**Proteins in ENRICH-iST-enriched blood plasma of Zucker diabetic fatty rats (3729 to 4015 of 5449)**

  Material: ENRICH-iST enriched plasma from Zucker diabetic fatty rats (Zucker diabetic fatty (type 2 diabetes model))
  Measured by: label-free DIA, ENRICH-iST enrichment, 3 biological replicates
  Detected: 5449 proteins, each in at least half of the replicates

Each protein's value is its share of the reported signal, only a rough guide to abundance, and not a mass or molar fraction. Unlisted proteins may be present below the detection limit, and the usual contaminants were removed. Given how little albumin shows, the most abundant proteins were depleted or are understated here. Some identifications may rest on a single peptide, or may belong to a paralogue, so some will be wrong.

rank	symbol	name	abundance (ppm)	detected in
3729	Map2k5	Dual specificity mitogen-activated protein kinase kinase 5	5.7	3/3
3730	Phkb	Phosphorylase b kinase regulatory subunit	5.7	3/3
3731	Fdx1	Adrenodoxin, mitochondrial	5.7	3/3
3732	Unk	Unk zinc finger	5.7	3/3
3733	Kpna6	Importin subunit alpha	5.7	3/3
3734	C13h2orf76	Similar to chromosome 2 open reading frame 76	5.7	3/3
3735	Map3k6	mitogen-activated protein kinase kinase kinase	5.7	3/3
3736	Aph1b	Gamma-secretase subunit APH-1	5.7	3/3
3737	Washc4	WASH complex subunit 4	5.7	3/3
3738	Ankrd33	Ankyrin repeat domain 33	5.7	3/3
3739	Dhcr24	Delta(24)-sterol reductase	5.7	3/3
3740	Ttc5	Tetratricopeptide repeat protein 5	5.7	3/3
3741	Akap13	A-kinase anchor protein 13	5.7	3/3
3742	Dhx36	ATP-dependent DNA/RNA helicase DHX36	5.7	2/3
3743	Pxdc1	PX domain-containing protein 1	5.6	3/3
3744	Tia1	TIA1 cytotoxic granule-associated RNA binding protein	5.6	3/3
3745	Mindy2	Ubiquitin carboxyl-terminal hydrolase	5.6	3/3
3746	Tmcc1	Transmembrane and coiled-coil domain family 1	5.6	3/3
3747	Gps1	COP9 signalosome complex subunit 1	5.6	3/3
3748	Srp19	Signal recognition particle 19 kDa protein	5.6	2/3
3749	Spryd3	SPRY domain containing 3	5.6	3/3
3750	Inpp5k	Inositol polyphosphate-5-phosphatase K	5.6	3/3
3751	Vps29	Vacuolar protein sorting-associated protein 29	5.6	3/3
3752	Nup205	Nucleoporin 205	5.6	3/3
3753	Parp9	Poly (ADP-ribose) polymerase family, member 9	5.6	3/3
3754	Hddc2	5'-deoxynucleotidase HDDC2	5.6	3/3
3755	Rps17	Small ribosomal subunit protein eS17	5.6	3/3
3756	Copg1	Coatomer subunit gamma-1	5.6	3/3
3757	Eif4a3	Eukaryotic initiation factor 4A-III	5.6	3/3
3758	Dpt	Dermatopontin	5.6	3/3
3759	Sqstm1	Sequestosome-1	5.6	3/3
3760	Dpy19l1	Protein C-mannosyl-transferase DPY19L1	5.6	3/3
3761	Rab34	Ras-related protein Rab-34	5.6	3/3
3762	Rufy1	RUN and FYVE domain containing 1	5.6	3/3
3763	Fcmr	Immunoglobulin mu Fc receptor	5.6	3/3
3764	Naa25	N-alpha-acetyltransferase 25, NatB auxiliary subunit	5.6	3/3
3765	Abl1	Tyrosine-protein kinase	5.6	3/3
3766	Rpl15	Large ribosomal subunit protein eL15	5.6	2/3
3767	Mt-cyb	Cytochrome b	5.5	3/3
3768	Selenbp1	Methanethiol oxidase	5.5	3/3
3769	Hectd4	HECT domain E3 ubiquitin protein ligase 4	5.5	3/3
3770	Cpeb4	Cytoplasmic polyadenylation element binding protein 4	5.5	3/3
3771	Sik3	non-specific serine/threonine protein kinase	5.5	3/3
3772	Smim15	Small integral membrane protein 15	5.5	3/3
3773	Osbpl9	Oxysterol-binding protein	5.5	3/3
3774	Usp4	Ubiquitin carboxyl-terminal hydrolase 4	5.5	3/3
3775	Efnb1	Ephrin-B1	5.5	2/3
3776	Gfra2	GDNF family receptor alpha-2	5.5	2/3
3777	Tcaf2c	Protein FAM115C-like	5.5	3/3
3778	Dut	Deoxyuridine 5'-triphosphate nucleotidohydrolase	5.5	3/3
3779	Ppp1r3f	Protein phosphatase 1 regulatory subunit 3F	5.5	3/3
3780	Atpaf2	ATP synthase mitochondrial F1 complex assembly factor 2	5.5	3/3
3781	Gstm5	Glutathione S-transferase Mu 5	5.5	3/3
3782	Ifrd1	Interferon-related developmental regulator 1	5.5	3/3
3783	Cmip	C-Maf-inducing protein	5.5	3/3
3784	Actl6a	Actin-like 6A	5.4	3/3
3785	Dcaf7	DDB1 and CUL4 associated factor 7	5.4	3/3
3786	Abhd17a	Alpha/beta hydrolase domain-containing protein 17A	5.4	3/3
3787	Tbxa2r	Thromboxane A2 receptor	5.4	3/3
3788	Ergic2	Endoplasmic reticulum-Golgi intermediate compartment protein	5.4	3/3
3789	Dmkn	Dermokine	5.4	3/3
3790	Mrpl11	Large ribosomal subunit protein uL11m	5.4	3/3
3791	Gimap9	GIMAP9	5.4	3/3
3792	Filip1	Filamin-A-interacting protein 1	5.4	3/3
3793	Cyth4	Cytohesin 4	5.4	3/3
3794	Cfap70	Cilia and flagella associated protein 70	5.4	3/3
3795	Braf	non-specific serine/threonine protein kinase	5.4	3/3
3796	Fmo5	Flavin-containing monooxygenase 5	5.4	3/3
3797	Mrps28	Mitochondrial ribosomal protein S28	5.4	3/3
3798	Baiap2l1	BAR/IMD domain-containing adapter protein 2-like 1	5.3	3/3
3799	Pak1	Serine/threonine-protein kinase PAK 1	5.3	3/3
3800	Chmp5	Charged multivesicular body protein 5	5.3	3/3
3801	Dusp3	Dual specificity protein phosphatase	5.3	3/3
3802	Spint1	Serine peptidase inhibitor, Kunitz type 1	5.3	3/3
3803	Col6a2	Collagen type VI alpha 2 chain	5.3	3/3
3804	Srsf1	Serine/arginine-rich splicing factor 1	5.3	3/3
3805	Ankrd13a	Ankyrin repeat domain 13a	5.3	3/3
3806	Qsox2	Sulfhydryl oxidase	5.3	3/3
3807	Map3k7	Mitogen-activated protein kinase kinase kinase 7	5.3	3/3
3808	Adsl	Adenylosuccinate lyase	5.3	3/3
3809	Dock5	Dedicator of cytokinesis 5	5.3	3/3
3810	Pomc	Pro-opiomelanocortin	5.3	3/3
3811	Amd1	S-adenosylmethionine decarboxylase proenzyme	5.3	3/3
3812	Ndufaf2	NADH:ubiquinone oxidoreductase complex assembly factor 2	5.3	3/3
3813	Vnn1	Vanin 1	5.3	3/3
3814	Prorsd1	PrdX deacylase domain-containing protein 1	5.3	3/3
3815	Ppp4r1	Serine/threonine-protein phosphatase 4 regulatory subunit 1	5.3	3/3
3816	Fbxl20	F-box/LRR-repeat protein 20	5.3	3/3
3817	Q5U2Q3	Ester hydrolase C11orf54 homolog	5.2	3/3
3818	Acy3	N-acyl-aromatic-L-amino acid amidohydrolase (carboxylate-forming)	5.2	3/3
3819	Abcd1	ATP-binding cassette sub-family D member 1	5.2	3/3
3820	Ids	Iduronate 2-sulfatase	5.2	3/3
3821	Scin	Scinderin	5.2	3/3
3822	Ppp1r21	Protein phosphatase 1 regulatory subunit 21	5.2	3/3
3823	Sh2b1	SH2B adapter protein 1	5.2	3/3
3824	Gnptab	N-acetylglucosamine-1-phosphate transferase subunits alpha and beta	5.2	3/3
3825	Rpa2	Replication protein A 32 kDa subunit	5.2	3/3
3826	ENSRNOG00000065156	Ig-like domain-containing protein	5.2	3/3
3827	Rpl29	Large ribosomal subunit protein eL29	5.2	3/3
3828	Gpc1	Glypican-1	5.2	3/3
3829	Ptprb	protein-tyrosine-phosphatase	5.2	3/3
3830	Wwox	WW domain-containing oxidoreductase	5.2	3/3
3831	Scara5	Scavenger receptor class A member 5	5.2	3/3
3832	Prnp	Major prion protein	5.2	3/3
3833	Rab24	Max dimerization protein 3	5.2	3/3
3834	Ankhd1	Eukaryotic translation initiation factor 4E binding protein 3	5.2	3/3
3835	Nudcd3	NudC domain containing 3	5.2	3/3
3836	Afg3l1	AFG3(ATPase family gene 3)-like 1 (S. cerevisiae)	5.2	3/3
3837	Mfn1	Mitofusin-1	5.2	3/3
3838	Cldnd1	Claudin domain containing 1	5.2	3/3
3839	ENSRNOG00000063035	Ig-like domain-containing protein	5.2	3/3
3840	Ppp1r3g	Protein phosphatase 1, regulatory subunit 3G	5.2	3/3
3841	Mpdz	Multiple PDZ domain protein	5.2	3/3
3842	Kif1b	Kinesin-like protein KIF1B	5.2	3/3
3843	Carnmt1	Carnosine N-methyltransferase	5.2	3/3
3844	Dis3l2	DIS3-like exonuclease 2	5.1	3/3
3845	Slc25a35	Solute carrier family 25, member 35	5.1	3/3
3846	Pigg	GPI ethanolamine phosphate transferase 2	5.1	3/3
3847	Gimap4	GTPase IMAP family member 4	5.1	3/3
3848	Zdhhc3	Palmitoyltransferase ZDHHC3	5.1	3/3
3849	Ndufaf7	Protein arginine methyltransferase NDUFAF7, mitochondrial	5.1	3/3
3850	Pals2	Membrane palmitoylated protein 6	5.1	3/3
3851	Eri3	ERI1 exoribonuclease family member 3	5.1	2/3
3852	Rab3gap1	Rab3 GTPase-activating protein catalytic subunit	5.1	3/3
3853	Tbc1d15	TBC1 domain family, member 15	5.1	3/3
3854	Rhot2	Mitochondrial Rho GTPase 2	5.1	3/3
3855	Irgm	Immunity-related GTPase family M protein	5.1	3/3
3856	Vps39	VPS39 subunit of HOPS complex	5.1	3/3
3857	Cars1	cysteine--tRNA ligase	5.1	3/3
3858	Nlrp4	NLR family, pyrin domain containing 4	5.1	3/3
3859	Tmem140	Transmembrane protein 140	5.1	3/3
3860	Mvd	Diphosphomevalonate decarboxylase	5.1	3/3
3861	Htt	Huntingtin	5.1	3/3
3862	Dennd1b	DENN domain containing 1B	5.1	3/3
3863	Bsdc1	BSD domain containing 1	5.1	3/3
3864	Commd10	COMM domain containing 10	5.1	3/3
3865	LOC100910259	Carboxylic ester hydrolase	5.1	3/3
3866	Cpd	Carboxypeptidase D	5.1	3/3
3867	Slc12a9	Solute carrier family 12 member 9	5.1	3/3
3868	Tfcp2	Transcription factor CP2	5.1	3/3
3869	ENSRNOG00000066971	Ig-like domain-containing protein	5.1	3/3
3870	Ybx1	Y-box-binding protein 1	5.1	3/3
3871	Asmtl	Acetylserotonin O-methyltransferase-like	5.1	3/3
3872	Adrm1	Proteasomal ubiquitin receptor ADRM1	5.1	3/3
3873	Wdfy4	WDFY family member 4	5.1	3/3
3874	Srr	Serine racemase	5.1	3/3
3875	Poglut2	Protein O-glucosyltransferase 2	5.1	3/3
3876	Cog2	Conserved oligomeric Golgi complex subunit 2	5.1	3/3
3877	Eipr1	EARP and GARP complex-interacting protein 1	5.1	3/3
3878	Tmppe	Transmembrane protein with metallophosphoesterase domain	5.1	3/3
3879	Scyl3	SCY1 like pseudokinase 3	5	3/3
3880	C2cd5	C2 calcium-dependent domain containing 5	5	3/3
3881	Gfus	GDP-L-fucose synthase	5	3/3
3882	Usp46	Ubiquitin carboxyl-terminal hydrolase 46	5	2/3
3883	Rab23	RAB23, member RAS oncogene family	5	3/3
3884	Rps15	Small ribosomal subunit protein uS19	5	3/3
3885	Brap	BRCA1 associated protein	5	3/3
3886	Limk1	LIM domain kinase 1	5	3/3
3887	Tln2	Talin 2	5	3/3
3888	ENSRNOG00000064132	Uncharacterized protein	5	3/3
3889	Nfs1	Cysteine desulfurase	5	3/3
3890	Pigr	Polymeric immunoglobulin receptor	5	3/3
3891	ENSRNOG00000068816	39S ribosomal protein L50, mitochondrial	5	3/3
3892	Synpo2	Synaptopodin-2	5	3/3
3893	Olfml2a	Olfactomedin-like 2A	5	3/3
3894	Mdm1	Nuclear protein MDM1	5	3/3
3895	Uba7	E1 ubiquitin-activating enzyme	5	3/3
3896	Pip5k1a	Phosphatidylinositol 4-phosphate 5-kinase type-1 alpha	5	3/3
3897	LOC100360573	40S ribosomal protein S12	5	3/3
3898	Ccdc167	Coiled-coil domain-containing protein 167	5	3/3
3899	Zc2hc1a	Zinc finger, C2HC-type containing 1A	5	3/3
3900	Pitpnb	Phosphatidylinositol transfer protein beta isoform	5	3/3
3901	Lrrc8b	Leucine rich repeat containing 8 VRAC subunit B	5	3/3
3902	Rit1	Ras-like without CAAX 1	5	3/3
3903	Lta4h	Leukotriene A-4 hydrolase	5	3/3
3904	Mical1	[F-actin]-monooxygenase MICAL1	5	3/3
3905	RGD1310429	Similar to Protein Njmu-R1	5	3/3
3906	Crtc2	CREB-regulated transcription coactivator 2	5	3/3
3907	Rae1	mRNA export factor	5	3/3
3908	Lzic	Protein LZIC	4.9	3/3
3909	Cfl2	Cofilin 2	4.9	3/3
3910	Mtmr14	Myotubularin related protein 14	4.9	3/3
3911	Pank2	Pantothenate kinase 2	4.9	3/3
3912	Kpna4	Karyopherin subunit alpha 4	4.9	3/3
3913	Dync1i1	Cytoplasmic dynein 1 intermediate chain 1	4.9	3/3
3914	Pdcl	Phosducin-like protein	4.9	3/3
3915	Fgfr3	Fibroblast growth factor receptor	4.9	3/3
3916	Mrpl24	Large ribosomal subunit protein uL24m	4.9	3/3
3917	Fgd3	FYVE, RhoGEF and PH domain containing 3	4.9	3/3
3918	Sptlc2	Serine palmitoyltransferase 2	4.9	3/3
3919	Nppa	Natriuretic peptides A	4.9	3/3
3920	Gimap5	GTPase IMAP family member 5	4.9	3/3
3921	Helz	Helicase with zinc finger	4.9	3/3
3922	Abhd10	Palmitoyl-protein thioesterase ABHD10, mitochondrial	4.9	3/3
3923	Oxsm	3-oxoacyl-[acyl-carrier-protein] synthase, mitochondrial	4.9	3/3
3924	Engase	mannosyl-glycoprotein endo-beta-N-acetylglucosaminidase	4.9	3/3
3925	Sdhc	Succinate dehydrogenase cytochrome b560 subunit, mitochondrial	4.9	3/3
3926	Tmem167b	Protein kish	4.9	3/3
3927	Fabp1	Fatty acid-binding protein, liver	4.9	3/3
3928	Rnf213	Ring finger protein 213	4.8	3/3
3929	Naa16	N(alpha)-acetyltransferase 16, NatA auxiliary subunit	4.8	3/3
3930	Wdr45	WD repeat domain phosphoinositide-interacting protein 4	4.8	3/3
3931	Rhbdd1	Rhomboid-related protein 4	4.8	3/3
3932	Lims2	LIM and senescent cell antigen-like-containing domain protein	4.8	3/3
3933	Ccdc115	Coiled-coil domain containing 115	4.8	3/3
3934	Dmxl1	Dmx-like 1	4.8	3/3
3935	Enpp3	Ectonucleotide pyrophosphatase/phosphodiesterase family member 3	4.8	3/3
3936	Anxa4	Annexin A4	4.8	3/3
3937	B3gnt8	Hexosyltransferase	4.8	3/3
3938	Faf1	FAS-associated factor 1	4.8	3/3
3939	Impa2	Inositol monophosphatase 2	4.8	3/3
3940	Csnk2a2	Casein kinase 2 alpha 2	4.8	3/3
3941	Farp2	FERM, ARH/RhoGEF and pleckstrin domain protein 2	4.8	3/3
3942	ENSRNOG00000070249	Globin family profile domain-containing protein	4.8	3/3
3943	Ddx17	DEAD box helicase 17	4.8	3/3
3944	Vps37c	VPS37C subunit of ESCRT-I	4.8	3/3
3945	Retreg2	Reticulophagy regulator 2	4.8	3/3
3946	Alpi	Intestinal-type alkaline phosphatase 1	4.8	2/3
3947	Sppl2b	Signal peptide peptidase-like 2B	4.8	3/3
3948	Mrpl10	Large ribosomal subunit protein uL10m	4.8	3/3
3949	Wars2	tryptophan--tRNA ligase	4.7	3/3
3950	Gcc1	GRIP and coiled-coil domain containing 1	4.7	3/3
3951	Arrdc1	Arrestin domain-containing protein 1	4.7	3/3
3952	Col6a5	Collagen type VI alpha 5 chain	4.7	3/3
3953	Ppp1r2	Protein phosphatase inhibitor 2	4.7	3/3
3954	Rabggtb	Geranylgeranyl transferase type-2 subunit beta	4.7	3/3
3955	Dym	Dymeclin	4.7	3/3
3956	Heatr5b	HEAT repeat containing 5B	4.7	3/3
3957	Elp5	Elongator complex protein 5	4.7	3/3
3958	Myo5b	Unconventional myosin-Vb	4.7	3/3
3959	Sco1	Synthesis of cytochrome C oxidase 1	4.7	3/3
3960	Mgat5	Alpha-1,6-mannosylglycoprotein 6-beta-N-acetylglucosaminyltransferase A	4.7	3/3
3961	Atp9b	Probable phospholipid-transporting ATPase IIB	4.7	3/3
3962	Naa30	N(alpha)-acetyltransferase 30, NatC catalytic subunit	4.7	3/3
3963	Fap	Fibroblast activation protein, alpha	4.7	3/3
3964	Alad	Delta-aminolevulinic acid dehydratase	4.7	3/3
3965	Derl1	Derlin	4.7	3/3
3966	Pcsk1	Neuroendocrine convertase 1	4.7	3/3
3967	St8sia1	ST8 alpha-N-acetyl-neuraminide alpha-2,8-sialyltransferase 1	4.7	3/3
3968	Nit1	Deaminated glutathione amidase	4.7	3/3
3969	Dusp23	Dual specificity phosphatase 23	4.7	3/3
3970	Nrbf2	Nuclear receptor-binding factor 2	4.7	3/3
3971	AABR07034730.2	Ig-like domain-containing protein	4.7	3/3
3972	S1pr2	Sphingosine 1-phosphate receptor 2	4.7	3/3
3973	Serinc1	Serine incorporator 1	4.7	3/3
3974	Treml2	Triggering receptor expressed on myeloid cells-like 2	4.7	3/3
3975	Ssx2ip	Afadin- and alpha-actinin-binding protein	4.7	3/3
3976	Tbc1d17	TBC1 domain family, member 17	4.7	3/3
3977	Bckdha	2-oxoisovalerate dehydrogenase subunit alpha, mitochondrial	4.7	3/3
3978	Smg5	Nonsense-mediated mRNA decay factor	4.6	3/3
3979	Agrn	Agrin	4.6	3/3
3980	Flad1	FAD synthase	4.6	3/3
3981	Arhgap15	Rho GTPase-activating protein 15	4.6	3/3
3982	Rbms2	RNA binding motif, single stranded interacting protein 2	4.6	3/3
3983	Chm	Rab proteins geranylgeranyltransferase component A 1	4.6	3/3
3984	Gcc2	GRIP and coiled-coil domain-containing protein 2	4.6	3/3
3985	Bcas3	BCAS3, microtubule associated cell migration factor	4.6	3/3
3986	Anks1a	Ankyrin repeat and sterile alpha motif domain containing 1A	4.6	3/3
3987	Nudt16l1	Nudix hydrolase 16 like 1	4.6	3/3
3988	Sag	S-arrestin	4.6	3/3
3989	Serpinb1a	Leukocyte elastase inhibitor A	4.6	3/3
3990	Galnt3	Polypeptide N-acetylgalactosaminyltransferase	4.6	3/3
3991	Olfm1	Noelin	4.6	3/3
3992	Gfod1	Glucose-fructose oxidoreductase domain containing 1	4.6	3/3
3993	Fzd8	Frizzled-8	4.6	3/3
3994	GLTP	Glycolipid transfer protein	4.6	3/3
3995	Mmut	Methylmalonyl-CoA mutase, mitochondrial	4.6	3/3
3996	Susd3	Sushi domain containing 3	4.6	3/3
3997	Ncoa4	Nuclear receptor coactivator 4	4.6	3/3
3998	Epor	Erythropoietin receptor	4.6	3/3
3999	Ebag9	Receptor-binding cancer antigen expressed on SiSo cells	4.6	3/3
4000	Ddx39b	Spliceosome RNA helicase Ddx39b	4.6	3/3
4001	Mcur1	Mitochondrial calcium uniporter regulator 1	4.6	3/3
4002	Dpys	Dihydropyrimidinase	4.6	3/3
4003	Zc3h4	Zinc finger CCCH-type containing 4	4.6	3/3
4004	Extl2	Exostosin-like glycosyltransferase 2	4.6	3/3
4005	Pdcl3	Phosducin-like protein 3	4.6	3/3
4006	Rab15	Ras-related protein Rab-15	4.6	3/3
4007	Cog3	Conserved oligomeric Golgi complex subunit 3	4.6	3/3
4008	Prkn	E3 ubiquitin-protein ligase parkin	4.6	3/3
4009	Hnrnpd	Heterogeneous nuclear ribonucleoprotein D0	4.6	3/3
4010	Dnajc7	DnaJ heat shock protein family (Hsp40) member C7	4.5	3/3
4011	Creb3l3	Cyclic AMP-responsive element-binding protein 3-like protein 3	4.5	2/3
4012	Ermap	Erythroblast membrane associated protein (Scianna blood group)	4.5	3/3
4013	Snx13	Sorting nexin 13	4.5	3/3
4014	Q505I4	UPF0235 protein C15orf40 homolog	4.5	3/3
4015	Mgst3	Microsomal glutathione S-transferase 3	4.5	3/3